## LOC100813263 Uncharacterized protein in Glycine max

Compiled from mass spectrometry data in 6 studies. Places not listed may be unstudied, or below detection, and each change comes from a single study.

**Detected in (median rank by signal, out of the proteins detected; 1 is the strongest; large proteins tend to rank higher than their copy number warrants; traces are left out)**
root  no. 630 of 5500 (1 study)
alternative protein food  no. 1100 of 4300 (1 study)
miso (microbial community with Glycine max)  no. 690 of 1200 (1 study)
radicle  no. 1300 of 3100 (1 study)
seed  no. 1500 of 3500 (1 study)
leaf  no. 2400 of 7200 (1 study)